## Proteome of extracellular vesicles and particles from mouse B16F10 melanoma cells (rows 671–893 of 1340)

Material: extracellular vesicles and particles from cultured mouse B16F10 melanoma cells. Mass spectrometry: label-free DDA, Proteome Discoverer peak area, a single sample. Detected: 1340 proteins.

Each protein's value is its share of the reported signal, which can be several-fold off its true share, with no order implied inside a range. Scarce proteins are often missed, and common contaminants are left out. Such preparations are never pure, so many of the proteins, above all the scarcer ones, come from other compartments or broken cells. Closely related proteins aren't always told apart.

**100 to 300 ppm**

| gene | description |
| --- | --- |
| 9530068E07Rik | Protein 9530068E07Rik |
| Abca3 | Phospholipid-transporting ATPase ABCA3 |
| Ace | Angiotensin-converting enzyme |
| Acp1 | Acp1 protein |
| Actr1a | Alpha-centractin |
| Actr3 | Actin-related protein 3 |
| Acvr1b | Activin receptor type-1B |
| Acvrl1 | Activin receptor type-1-like |
| Ahcyl1 | S-adenosylhomocysteine hydrolase-like protein 1 |
| Aimp2 | Aminoacyl tRNA synthase complex-interacting multifunctional protein 2 |
| Aldh1a7 | Aldehyde dehydrogenase, cytosolic 1 |
| Anxa6 | Annexin |
| Ap2a1 | AP-2 complex subunit alpha-1 |
| Ap2m1 | AP-2 complex subunit mu |
| Arf5 | ADP-ribosylation factor 5 |
| Arf6 | ADP-ribosylation factor 6 |
| Arhgdib | Rho GDP-dissociation inhibitor 2 |
| Arl15 | ADP-ribosylation factor-like protein 15 |
| B4gat1 | Beta-1,4-glucuronyltransferase 1 |
| Bace1 | Beta-secretase 1 |
| Bnip3 | BCL2/adenovirus E1B 19 kDa protein-interacting protein 3 |
| Calcoco1 | Calcium-binding and coiled-coil domain-containing protein 1 |
| Capza1 | F-actin-capping protein subunit alpha-1 |
| Cdh19 | Protein Cdh19 |
| Cdh2 | Cadherin-2 |
| Cerk | Ceramide kinase |
| Chic2 | Cysteine-rich hydrophobic domain-containing protein 2 |
| Chmp1a | Charged multivesicular body protein 1a |
| Chmp2b | Charged multivesicular body protein 2b |
| Chmp3 | Charged multivesicular body protein 3 |
| Clic4 | Chloride intracellular channel protein 4 |
| Cnnm3 | Metal transporter CNNM3 |
| Colec10 | Collectin-10 |
| Coro1b | Coronin-1B |
| Coro1c | Coronin-1C |
| Csnk2a1 | Casein kinase II subunit alpha |
| Csrp1 | Cysteine and glycine-rich protein 1 |
| Cstb | Cystatin-B |
| Ctdsp2 | Carboxy-terminal domain RNA polymerase II polypeptide A small phosphatase 2 |
| Ctnnb1 | Catenin beta-1 |
| Ctnnd1 | Catenin (Cadherin associated protein), delta 1, isoform CRA_a |
| Ctsb | Cathepsin B |
| Cyb5 | Cytochrome b-5, isoform CRA_a |
| Dars1 | Aspartate--tRNA ligase, cytoplasmic |
| Dhfr | Dihydrofolate reductase |
| Dip2c | Dip2c protein |
| Dync1li1 | Cytoplasmic dynein 1 light intermediate chain 1 |
| Eef1d | Elongation factor 1-delta |
| Eif3d | Eukaryotic translation initiation factor 3 subunit D |
| Eif3l | Eukaryotic translation initiation factor 3 subunit L |
| Eif4a3 | Eukaryotic initiation factor 4A-III |
| Epb4.1 | Erythrocyte protein band 4.1 |
| Eprs1 | Bifunctional glutamate/proline--tRNA ligase |
| Farp1 | FERM, ARHGEF and pleckstrin domain-containing protein 1 |
| Fmr1 | Fragile X mental retardation protein 1 homolog |
| Frrs1 | Protein Frrs1 |
| Galk1 | Galactokinase |
| Ganab | Neutral alpha-glucosidase AB |
| Gart | Trifunctional purine biosynthetic protein adenosine-3 |
| Gba | Glucosylceramidase |
| Ggt1 | Glutathione hydrolase 1 proenzyme |
| Glrx3 | Glutaredoxin-3 |
| Gng7 | Guanine nucleotide-binding protein G(I)/G(S)/G(O) subunit gamma-7 |
| Golm1 | Golgi membrane protein 1 |
| Gstm7 | Glutathione S-transferase Mu 7 |
| Hexa | Beta-hexosaminidase subunit alpha |
| Hnrnpf | Heterogeneous nuclear ribonucleoprotein F |
| Hsph1 | Heat shock protein 105 kDa |
| Hyou1 | Hypoxia up-regulated protein 1 |
| Iars1 | Isoleucine--tRNA ligase, cytoplasmic |
| Il17ra | Interleukin-17 receptor A |
| Itfg1 | T-cell immunomodulatory protein |
| Itfg3 | Protein ITFG3 |
| Itgb3 | Integrin beta-3 |
| Jam3 | Junctional adhesion molecule C |
| Klkb1 | Plasma kallikrein |
| Lars1 | Leucine--tRNA ligase, cytoplasmic |
| Lgals3 | Galectin-3 |
| Lmtk2 | Serine/threonine-protein kinase LMTK2 |
| Mapk1 | Mitogen-activated protein kinase 1 |
| Mapre1 | Microtubule-associated protein RP/EB family member 1 |
| Marcksl1 | MARCKS-related protein |
| Mfsd1 | Lysosomal dipeptide transporter MFSD1 |
| Mgrn1 | E3 ubiquitin-protein ligase MGRN1 |
| Mob1b | MOB kinase activator 1B |
| Mreg | Melanoregulin |
| Mtap | S-methyl-5'-thioadenosine phosphorylase |
| Mxra8 | Matrix remodeling-associated protein 8 |
| Myo7a | Unconventional myosin-VIIa |
| Myof | Myoferlin |
| Naglu | Alpha-N-acetylglucosaminidase |
| Napa | Alpha-soluble NSF attachment protein |
| Nptn | Neuroplastin |
| Nradd | Death domain-containing membrane protein NRADD |
| P4hb | Protein disulfide-isomerase |
| Parvb | Beta-parvin |
| Pdia6 | Protein disulfide-isomerase A6 |
| Pepd | Xaa-Pro dipeptidase |
| Pfkm | ATP-dependent 6-phosphofructokinase, muscle type |
| Pkp4 | Plakophilin 4 |
| Plp1 | Myelin proteolipid protein |
| Ppp1cb | Serine/threonine-protein phosphatase PP1-beta catalytic subunit |
| Prkaca | cAMP-dependent protein kinase catalytic subunit alpha |
| Prkacb | cAMP-dependent protein kinase catalytic subunit beta |
| Psma2 | Proteasome subunit alpha type-2 |
| Psmd13 | 26S proteasome non-ATPase regulatory subunit 13 |
| Psmd14 | 26S proteasome non-ATPase regulatory subunit 14 |
| Psmd2 | 26S proteasome non-ATPase regulatory subunit 2 |
| Psmd6 | 26S proteasome non-ATPase regulatory subunit 6 |
| Ptbp1 | Polypyrimidine tract-binding protein 1 |
| Ptprm | Receptor-type tyrosine-protein phosphatase mu |
| Pvr | Poliovirus receptor |
| Q8C3W1 | Uncharacterized protein C1orf198 homolog |
| Rab18 | Ras-related protein Rab-18 |
| Rab21 | Ras-related protein Rab-21 |
| Rars1 | Arginine--tRNA ligase, cytoplasmic |
| Rheb | GTP-binding protein Rheb |
| Rhoa | Transforming protein RhoA |
| Rhoq | Rho-related GTP-binding protein RhoQ |
| Rhou | Rho-related GTP-binding protein RhoU |
| Rpl10a | Large ribosomal subunit protein uL1 |
| Rpl28 | Large ribosomal subunit protein eL28 |
| Rps12 | Small ribosomal subunit protein eS12 |
| Rras | Ras-related protein R-Ras |
| Rras2 | Ras-related protein R-Ras2 |
| Rrm1 | Ribonucleoside-diphosphate reductase large subunit |
| Rtcb | RNA-splicing ligase RtcB homolog |
| RTRAF | RNA transcription, translation and transport factor protein |
| Ruvbl1 | RuvB-like 1 |
| S100a11 | Protein S100-A11 |
| Sar1a | GTP-binding protein SAR1a |
| Sars1 | Serine--tRNA ligase, cytoplasmic |
| Scamp2 | Secretory carrier-associated membrane protein 2 |
| Scarb2 | Lysosome membrane protein 2 |
| Sema4c | Semaphorin-4C |
| Septin7 | Septin-7 |
| Sgce | Epsilon-sarcoglycan |
| Shc1 | SHC-transforming protein 1 |
| Slc30a1 | Proton-coupled zinc antiporter SLC30A1 |
| Slc39a6 | Zinc transporter ZIP6 |
| Slc4a8 | Electroneutral sodium bicarbonate exchanger 1 |
| Smurf1 | E3 ubiquitin-protein ligase |
| Snd1 | Staphylococcal nuclease domain-containing protein 1 |
| Snf8 | Vacuolar-sorting protein SNF8 |
| Snrpb | Small nuclear ribonucleoprotein-associated protein B |
| Snrpd3 | Small nuclear ribonucleoprotein Sm D3 |
| Sntb2 | Beta-2-syntrophin |
| Snx1 | Sorting nexin 1 |
| Snx27 | Sorting nexin-27 |
| Spg20 | Spartin |
| Srebf1 | Sterol regulatory element-binding protein 1 |
| Sri | Sorcin |
| Srp14 | Signal recognition particle 14 kDa protein |
| Srsf2 | Serine/arginine-rich splicing factor 2 |
| Srsf3 | Serine/arginine-rich splicing factor 3 |
| Srsf5 | Serine/arginine-rich splicing factor 5 |
| Stam | Signal transducing adapter molecule 1 |
| Stard3 | StAR-related lipid transfer protein 3 |
| Stxbp3 | Syntaxin-binding protein 3 |
| Syncrip | Heterogeneous nuclear ribonucleoprotein Q |
| Tax1bp3 | Tax1-binding protein 3 |
| Tcirg1 | A3 subunit of vacuolar-adenosine triphosphatase |
| Tcn2 | Transcobalamin-2 |
| Tgoln1 | Trans-Golgi network integral membrane protein 1 |
| Timp3 | Metalloproteinase inhibitor 3 |
| Tkt | Transketolase |
| Tmem176a | Transmembrane protein 176A |
| Tmem181a | Protein Tmem181a |
| Tmem51 | Transmembrane protein 51 |
| Tmem87a | Transmembrane protein 87A |
| Tmem9 | Proton-transporting V-type ATPase complex assembly regulator TMEM9 |
| Tmem9b | Transmembrane protein 9B |
| Tpm3 | Tropomyosin alpha-3 chain |
| Trim32 | E3 ubiquitin-protein ligase TRIM32 |
| Tspan10 | Tetraspanin-10 |
| Uap1l1 | UDP-N-acetylhexosamine pyrophosphorylase-like protein 1 |
| Ube2d3 | Ubiquitin-conjugating enzyme E2 D3 |
| Ube2l3 | Ubiquitin-conjugating enzyme E2 L3 |
| Ubtd2 | Ubiquitin domain-containing protein 2 |
| Ugdh | UDP-glucose 6-dehydrogenase |
| Uxs1 | UDP-glucuronic acid decarboxylase 1 |
| Vps26a | Vacuolar protein sorting-associated protein 26A |
| Vps29 | Vacuolar protein sorting-associated protein 29 |
| Wdfy1 | WD repeat and FYVE domain-containing protein 1 |
| Wwp1 | NEDD4-like E3 ubiquitin-protein ligase WWP1 |
| Ybx3 | Y-box-binding protein 3 |
| Zdhhc15 | Palmitoyltransferase ZDHHC15 |

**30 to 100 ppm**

| gene | name |
| --- | --- |
| Adam9 | Disintegrin and metalloproteinase domain-containing protein 9 |
| Anxa4 | Annexin A4 |
| Carm1 | Histone-arginine methyltransferase CARM1 |
| Cpd | Carboxypeptidase D |
| Cyfip1 | Cytoplasmic FMR1-interacting protein 1 |
| Ddx6 | Probable ATP-dependent RNA helicase DDX6 |
| Eif3f | Eukaryotic translation initiation factor 3 subunit F |
| Fermt2 | Fermitin family homolog 2 |
| Fermt3 | Fermitin family homolog 3 |
| G3bp1 | Ras GTPase-activating protein-binding protein 1 |
| Gpr108 | Protein GPR108 |
| Impdh2 | Inosine-5'-monophosphate dehydrogenase 2 |
| Itgb5 | Integrin beta-5 |
| Kidins220 | Protein Kidins220 |
| Kpna2 | Importin subunit alpha-1 |
| Myo1b | Unconventional myosin-Ib |
| Ncald | Neurocalcin-delta |
| Nid1 | Nidogen-1 |
| Nup210 | Nuclear pore membrane glycoprotein 210 |
| Pa2g4 | Proliferation-associated protein 2G4 |
| Pfkl | ATP-dependent 6-phosphofructokinase, liver type |
| Psma3 | Proteasome subunit alpha type-3 |
| Psma4 | Proteasome subunit alpha type-4 |
| Psma7 | Proteasome subunit alpha type-7 |
| Rasa3 | Ras GTPase-activating protein 3 |
| Rnf11 | RING finger protein 11 |
| Rps17 | Small ribosomal subunit protein eS17 |
| Sept11 | Septin-11 |
| Skp1 | S-phase kinase-associated protein 1 |
| Slc25a4 | ADP/ATP translocase 1 |
| Slc2a3 | Solute carrier family 2, facilitated glucose transporter member 3 |
| Spg21 | Maspardin |
| Stambp | STAM-binding protein |
| Ube2m | NEDD8-conjugating enzyme Ubc12 |
| Wars1 | Tryptophan--tRNA ligase, cytoplasmic |
| Ykt6 | Synaptobrevin homolog YKT6 |